**60S ribosomal protein l23-like protein (CTHT_0074440) in Chaetomium thermophilum**

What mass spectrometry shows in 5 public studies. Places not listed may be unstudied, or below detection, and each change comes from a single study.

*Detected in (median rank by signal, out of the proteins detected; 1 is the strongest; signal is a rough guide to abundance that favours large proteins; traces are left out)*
* cultured cells: #120 of 5000 (1 study)
* mycelium: #310 of 3700 (1 study)

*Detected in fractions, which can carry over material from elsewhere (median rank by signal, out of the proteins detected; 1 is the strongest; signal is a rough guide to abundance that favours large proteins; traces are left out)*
* cultured cells, high-molecular-weight SEC fractions: #260 of 3000 (1 study)

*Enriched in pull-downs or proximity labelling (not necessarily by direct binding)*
* Naa15 pull-down vs untagged wild-type control, in IgG-Sepharose TAP pull-outs from mycelium of Chaetomium thermophilum: 2.9-fold (n=3)
* SND3-TwinStrep/CCDC47-FLAG pull-down vs wild-type control pull-down, both in the ribosome-pellet fraction, in ribosome-pellet fraction of anti-FLAG pull-downs from Chaetomium thermophilum membranes: 7.1-fold (n=4)